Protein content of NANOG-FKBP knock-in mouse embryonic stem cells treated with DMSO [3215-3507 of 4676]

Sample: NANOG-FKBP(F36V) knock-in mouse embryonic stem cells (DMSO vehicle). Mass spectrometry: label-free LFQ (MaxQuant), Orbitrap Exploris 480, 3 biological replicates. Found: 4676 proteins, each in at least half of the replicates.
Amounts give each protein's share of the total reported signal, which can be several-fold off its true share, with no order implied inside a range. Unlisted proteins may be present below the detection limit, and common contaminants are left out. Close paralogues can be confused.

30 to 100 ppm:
• Atg16l1 (Autophagy-related protein 16-1)
• Gmpr2 (GMP reductase 2)
• Mcrs1 (Microspherule protein 1)
• Ndufb5 (NADH dehydrogenase [ubiquinone] 1 beta subcomplex subunit 5, mitochondrial)
• Taf6 (Transcription initiation factor TFIID subunit 6)
• Timm29 (Mitochondrial import inner membrane translocase subunit Tim29)

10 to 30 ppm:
• Acadvl (Very long-chain specific acyl-CoA dehydrogenase, mitochondrial)
• Adgre5 (Adhesion G protein-coupled receptor E5)
• Ahdc1 (Transcription factor Gibbin)
• Aifm2 (Ferroptosis suppressor protein 1)
• Akap10 (A-kinase anchor protein 10, mitochondrial)
• Akap8l (A-kinase anchor protein 8-like)
• Anapc1 (Anaphase-promoting complex subunit 1)
• Anapc10 (Anaphase-promoting complex subunit 10)
• Anapc4 (Anaphase-promoting complex subunit 4)
• Arhgap12 (Rho GTPase-activating protein 12)
• Arhgap35 (Rho GTPase-activating protein 35)
• Arid5b (AT-rich interactive domain-containing protein 5B)
• Armc8 (Armadillo repeat-containing protein 8)
• Arnt (Aryl hydrocarbon receptor nuclear translocator)
• Atad2 (ATPase family AAA domain-containing protein 2)
• Ate1 (Arginyl-tRNA--protein transferase 1)
• Atf2 (Cyclic AMP-dependent transcription factor ATF-2)
• Atg5 (Autophagy protein 5)
• Atm (Serine-protein kinase ATM)
• Aup1 (Lipid droplet-regulating VLDL assembly factor AUP1)
• Bcas3 (BCAS3 microtubule associated cell migration factor)
• Bcs1l (Mitochondrial chaperone BCS1)
• Bet1l (BET1-like protein)
• Blm (RecQ-like DNA helicase BLM)
• Bola3 (BolA-like protein 3)
• Brd7 (Bromodomain-containing protein 7)
• Bsdc1 (BSD domain-containing protein 1)
• Bud13 (BUD13 homolog)
• Bud23 (18S rRNA (guanine-N(7))-methyltransferase)
• Cadm4 (Cell adhesion molecule 4)
• Calb2 (Calretinin)
• Capn5 (Calpain-5)
• Casp9 (Caspase-9)
• Cdc20 (Cell division cycle protein 20 homolog)
• Cdc40 (Pre-mRNA-processing factor 17)
• Cdca2 (Cell division cycle-associated protein 2)
• Cdca3 (Cell division cycle-associated protein 3)
• Cdkn1b (Cyclin-dependent kinase inhibitor 1B)
• Cep131 (Centrosomal protein of 131 kDa)
• Cetn2 (Centrin-2)
• Cfap36 (Cilia- and flagella-associated protein 36)
• Chek2 (Serine/threonine-protein kinase Chk2)
• Chmp6 (Charged multivesicular body protein 6)
• Chtf18 (Chromosome transmission fidelity protein 18 homolog)
• Ciao2b (Cytosolic iron-sulfur assembly component 2B)
• Cisd2 (CDGSH iron-sulfur domain-containing protein 2)
• Cisd3 (CDGSH iron-sulfur domain-containing protein 3, mitochondrial)
• Cit (Citron Rho-interacting kinase)
• Clp1 (Polyribonucleotide 5'-hydroxyl-kinase Clp1)
• Clybl (Citramalyl-CoA lyase, mitochondrial)
• Cmtr1 (Cap-specific mRNA (nucleoside-2'-O-)-methyltransferase 1)
• Cog1 (Conserved oligomeric Golgi complex subunit 1)
• Cog6 (Conserved oligomeric Golgi complex subunit 6)
• Comt (Catechol O-methyltransferase)
• Coq7 (NADPH-dependent 3-demethoxyubiquinone 3-hydroxylase, mitochondrial)
• Cox7a2l (Cytochrome c oxidase subunit 7A2-like, mitochondrial)
• Cpt2 (Carnitine O-palmitoyltransferase 2, mitochondrial)
• Crot (Peroxisomal carnitine O-octanoyltransferase)
• Cuedc2 (CUE domain-containing protein 2)
• Cux1 (Protein CASP)
• Cwf19l2 (CWF19-like protein 2)
• Cxxc1 (CXXC-type zinc finger protein 1)
• Dab2ip (Disabled homolog 2-interacting protein)
• Dck (Deoxycytidine kinase)
• Dctn4 (Dynactin subunit 4)
• Ddhd2 (Triacylglycerol hydrolase DDHD2)
• Dffa (DNA fragmentation factor subunit alpha)
• Dhx33 (ATP-dependent RNA helicase DHX33)
• Diaph2 (Protein diaphanous homolog 2)
• Dis3l2 (DIS3-like exonuclease 2)
• Dnajc24 (DnaJ homolog subfamily C member 24)
• Dnm3 (Dynamin-3)
• Dock11 (Dedicator of cytokinesis protein 11)
• Dock7 (Dedicator of cytokinesis protein 7)
• Dpm1 (Dolichol-phosphate mannosyltransferase subunit 1)
• Dpp7 (Dipeptidyl peptidase 2)
• Dpysl2 (Dihydropyrimidinase-related protein 2)
• Dync1li2 (Cytoplasmic dynein 1 light intermediate chain 2)
• Dyrk1a (Dual specificity tyrosine-phosphorylation-regulated kinase 1A)
• E2f4 (Transcription factor E2F4)
• Ecpas (Proteasome adapter and scaffold protein ECM29)
• Ehmt1 (Histone-lysine N-methyltransferase EHMT1)
• Ehmt2 (Histone-lysine N-methyltransferase EHMT2)
• Elmo2 (Engulfment and cell motility protein 2)
• Erg28 (Ergosterol biosynthetic protein 28 homolog)
• Ermp1 (Endoplasmic reticulum metallopeptidase 1)
• Esyt2 (Extended synaptotagmin-2)
• Exoc1 (Exocyst complex component 1)
• Fam3c (Protein FAM3C)
• Fbxo3 (F-box only protein 3)
• Fbxo6 (F-box only protein 6)
• Fgd1 (FYVE, RhoGEF and PH domain-containing protein 1)
• Fpgs (Folylpolyglutamate synthase, mitochondrial)
• Fsd1 (Fibronectin type III and SPRY domain-containing protein 1)
• Fyttd1 (UAP56-interacting factor)
• Gabpb1 (GA-binding protein subunit beta-1)
• Galt (Galactose-1-phosphate uridylyltransferase)
• Gcc2 (GRIP and coiled-coil domain-containing protein 2)
• Gfm2 (Ribosome-releasing factor 2, mitochondrial)
• Ggct (Gamma-glutamylcyclotransferase)
• Gigyf1 (GRB10-interacting GYF protein 1)
• Gins3 (DNA replication complex GINS protein PSF3)
• Git1 (ARF GTPase-activating protein GIT1)
• Gk (Glycerol kinase)
• Gla (Alpha-galactosidase A)
• Gle1 (mRNA export factor GLE1)
• Glul (Glutamine synthetase)
• Gmppa (Mannose-1-phosphate guanylyltransferase regulatory subunit alpha)
• Golga3 (Golgin subfamily A member 3)
• Golga5 (Golgin subfamily A member 5)
• Golph3 (Golgi phosphoprotein 3)
• Gosr1 (Golgi SNAP receptor complex member 1)
• Gpatch8 (G patch domain-containing protein 8)
• Gpd1l (Glycerol-3-phosphate dehydrogenase 1-like protein)
• Gtf2h2 (General transcription factor IIH subunit 2)
• Gtf3c2 (General transcription factor 3C polypeptide 2)
• Hltf (Helicase-like transcription factor)
• Hook1 (Protein Hook homolog 1)
• Hook3 (Protein Hook homolog 3)
• Hspb8 (Heat shock protein beta-8)
• Igsf3 (Immunoglobulin superfamily member 3)
• Impdh1 (Inosine-5'-monophosphate dehydrogenase 1)
• Ints5 (Integrator complex subunit 5)
• Irf2bp2 (Interferon regulatory factor 2-binding protein 2)
• Ivns1abp (Influenza virus NS1A-binding protein homolog)
• Jakmip1 (Janus kinase and microtubule-interacting protein 1)
• Kank2 (KN motif and ankyrin repeat domain-containing protein 2)
• Kcmf1 (E3 ubiquitin-protein ligase KCMF1)
• Klc1 (Kinesin light chain 1)
• Klf8 (Krueppel-like factor 8)
• Kmt2b (Histone-lysine N-methyltransferase 2B)
• Kpna6 (Importin subunit alpha-7)
• Lamtor1 (Ragulator complex protein LAMTOR1)
• Limk2 (LIM domain kinase 2)
• Lrch4 (Leucine-rich repeat and calponin homology domain-containing protein 4)
• Lrrc57 (Leucine-rich repeat-containing protein 57)
• Man2a1 (Alpha-mannosidase 2)
• Map2k6 (Dual specificity mitogen-activated protein kinase kinase 6)
• Mcu (Calcium uniporter protein, mitochondrial)
• Meaf6 (Chromatin modification-related protein MEAF6)
• Med27 (Mediator of RNA polymerase II transcription subunit 27)
• Melk (Maternal embryonic leucine zipper kinase)
• Mia2 (Melanoma inhibitory activity protein 2)
• Mlh1 (DNA mismatch repair protein Mlh1)
• Mllt10 (Protein AF-10)
• Mlst8 (Target of rapamycin complex subunit LST8)
• Mogs (Mannosyl-oligosaccharide glucosidase)
• Mrpl28 (Large ribosomal subunit protein bL28m)
• Mrpl33 (Large ribosomal subunit protein bL33m)
• Mrpl38 (Large ribosomal subunit protein mL38)
• Mrpl39 (Large ribosomal subunit protein mL39)
• Mrpl4 (Large ribosomal subunit protein uL4m)
• Mrpl41 (Large ribosomal subunit protein mL41)
• Mrpl55 (Large ribosomal subunit protein mL55)
• Mrpl58 (Large ribosomal subunit protein mL62)
• Mrps10 (Small ribosomal subunit protein uS10m)
• Mtfr1l (Mitochondrial fission regulator 1-like)
• Mtmr9 (Myotubularin-related protein 9)
• Mtr (Methionine synthase)
• Mycbp (c-Myc-binding protein)
• N4bp1 (NEDD4-binding protein 1)
• Naxd (ATP-dependent (S)-NAD(P)H-hydrate dehydratase)
• Naxe (NAD(P)H-hydrate epimerase)
• Nck1 (SH2/SH3 adapter protein Nck1)
• Ndc80 (Kinetochore protein NDC80 homolog)
• Ndufaf1 (Complex I intermediate-associated protein 30, mitochondrial)
• Necap2 (Adaptin ear-binding coat-associated protein 2)
• Nek1 (Serine/threonine-protein kinase Nek1)
• Nelfcd (Negative elongation factor D)
• Neurl4 (Neuralized-like protein 4)
• Nfyc (Nuclear transcription factor Y subunit gamma)
• Ngfr (Tumor necrosis factor receptor superfamily member 16)
• Nme7 (Nucleoside diphosphate kinase homolog 7)
• Nrm (Nurim)
• Nsrp1 (Nuclear speckle splicing regulatory protein 1)
• Nsun5 (28S rRNA (cytosine-C(5))-methyltransferase)
• Ntan1 (Protein N-terminal asparagine amidohydrolase)
• Nusap1 (Nucleolar and spindle-associated protein 1)
• Ociad1 (OCIA domain-containing protein 1)
• Orc5 (Origin recognition complex subunit 5)
• Osbpl11 (Oxysterol-binding protein-related protein 11)
• Oxnad1 (Oxidoreductase NAD-binding domain-containing protein 1)
• Pard3 (Partitioning defective 3 homolog)
• Pdcl (Phosducin-like protein)
• Pex3 (Peroxisomal biogenesis factor 3)
• Phactr4 (Phosphatase and actin regulator 4)
• Pigk (GPI-anchor transamidase)
• Pinx1 (PIN2/TERF1-interacting telomerase inhibitor 1)
• Pip4k2b (Phosphatidylinositol 5-phosphate 4-kinase type-2 beta)
• Pithd1 (PITH domain-containing protein 1)
• Plk1 (Serine/threonine-protein kinase PLK1)
• Poglut2 (Protein O-glucosyltransferase 2)
• Polb (DNA polymerase beta)
• Pole (DNA polymerase epsilon catalytic subunit A)
• Polr2i (DNA-directed RNA polymerase II subunit RPB9)
• Ppil2 (RING-type E3 ubiquitin-protein ligase PPIL2)
• Ppip5k2 (Inositol hexakisphosphate and diphosphoinositol-pentakisphosphate kinase 2)
• Ppp1r9b (Neurabin-2)
• Ppp2r5e (Serine/threonine-protein phosphatase 2A 56 kDa regulatory subunit epsilon isoform)
• Ppp4c (Serine/threonine-protein phosphatase 4 catalytic subunit)
• Ppt1 (Palmitoyl-protein thioesterase 1)
• Prkaa1 (5'-AMP-activated protein kinase catalytic subunit alpha-1)
• Ptcd2 (Pentatricopeptide repeat-containing protein 2, mitochondrial)
• Ptges2 (Prostaglandin E synthase 2)
• Pum2 (Pumilio homolog 2)
• Pus10 (tRNA pseudouridine synthase Pus10)
• Pwwp3a (PWWP domain-containing DNA repair factor 3A)
• Q80WR5 (UPF0688 protein C1orf174 homolog)
• Q8R3Y5 (Uncharacterized protein C19orf47 homolog)
• Rab3gap1 (Rab3 GTPase-activating protein catalytic subunit)
• Rab3gap2 (Rab3 GTPase-activating protein non-catalytic subunit)
• Rabggtb (Geranylgeranyl transferase type-2 subunit beta)
• Ranbp10 (Ran-binding protein 10)
• Rbbp9 (Serine hydrolase RBBP9)
• Ric8a (Chaperone Ric-8A)
• Rimoc1 (RAB7A-interacting MON1-CCZ1 complex subunit 1)
• Riok2 (Serine/threonine-protein kinase RIO2)
• Riok3 (Serine/threonine-protein kinase RIO3)
• Riox2 (Ribosomal oxygenase 2)
• Rnf20 (E3 ubiquitin-protein ligase BRE1A)
• Rock1 (Rho-associated protein kinase 1)
• Rp2 (Protein XRP2)
• Rprd1a (Regulation of nuclear pre-mRNA domain-containing protein 1A)
• Rrp8 (Ribosomal RNA-processing protein 8)
• Rtf2 (Replication termination factor 2)
• Rwdd4 (RWD domain-containing protein 4)
• Scaf1 (Splicing factor, arginine/serine-rich 19)
• Scrib (Protein scribble homolog)
• Sdf4 (45 kDa calcium-binding protein)
• Sec61a2 (Protein transport protein Sec61 subunit alpha isoform 2)
• Sec63 (Translocation protein SEC63 homolog)
• Sema4b (Semaphorin-4B)
• Sephs1 (Selenide, water dikinase 1)
• Setd1a (Histone-lysine N-methyltransferase SETD1A)
• Setdb1 (Histone-lysine N-methyltransferase SETDB1)
• Sgo2a (Shugoshin 2A)
• Slc15a1 (Solute carrier family 15 member 1)
• Slc25a15 (Mitochondrial ornithine transporter 1)
• Slc39a4 (Zinc transporter ZIP4)
• Smg7 (Nonsense-mediated mRNA decay factor SMG7)
• Sparc (SPARC)
• Spats2 (Spermatogenesis-associated serine-rich protein 2)
• Spindoc (Spindlin interactor and repressor of chromatin-binding protein)
• Stam (Signal transducing adapter molecule 1)
• Stk4 (Serine/threonine-protein kinase 4)
• Stn1 (CST complex subunit STN1)
• Strip1 (Striatin-interacting protein 1)
• Stxbp3 (Syntaxin-binding protein 3)
• Suds3 (Sin3 histone deacetylase corepressor complex component SDS3)
• Surf2 (Surfeit locus protein 2)
• Szrd1 (SUZ RNA-binding domain-containing)
• Taf10 (Transcription initiation factor TFIID subunit 10)
• Taf2 (Transcription initiation factor TFIID subunit 2)
• Tamm41 (Phosphatidate cytidylyltransferase, mitochondrial)
• Taok1 (Serine/threonine-protein kinase TAO1)
• Tbce (Tubulin-specific chaperone E)
• Tert (Telomerase reverse transcriptase)
• Tex14 (Inactive serine/threonine-protein kinase TEX14)
• Tex30 (Testis-expressed protein 30)
• Tma16 (Translation machinery-associated protein 16)
• Tmem126a (Transmembrane protein 126A)
• Tmtc3 (Protein O-mannosyl-transferase TMTC3)
• Tnip1 (TNFAIP3-interacting protein 1)
• Tox4 (TOX high mobility group box family member 4)
• Trappc12 (Trafficking protein particle complex subunit 12)
• Trim6 (Tripartite motif-containing protein 6)
• Trrap (Transformation/transcription domain-associated protein)
• Tsnax (Translin-associated protein X)
• Ttc33 (Tetratricopeptide repeat protein 33)
• Tubgcp2 (Gamma-tubulin complex component 2)
• Txnrd3 (Thioredoxin reductase 3)
• Ube3c (Ubiquitin-protein ligase E3C)
• Ubxn6 (UBX domain-containing protein 6)
• Ung (Uracil-DNA glycosylase)
• Usp47 (Ubiquitin carboxyl-terminal hydrolase 47)
• Utp25 (U3 small nucleolar RNA-associated protein 25 homolog)
• Virma (Protein virilizer homolog)
• Vps28 (Vacuolar protein sorting-associated protein 28 homolog)
• Vti1b (Vesicle transport through interaction with t-SNAREs homolog 1B)
• Wbp4 (WW domain-binding protein 4)
• Wdr48 (WD repeat-containing protein 48)
• Wdr62 (WD repeat-containing protein 62)
• Wrnip1 (ATPase WRNIP1)
• Zcchc3 (Zinc finger CCHC domain-containing protein 3)
• Zfp120 (Zinc finger protein 120)
• Znf830 (Zinc finger protein 830)
• Znhit6 (Box C/D snoRNA protein 1)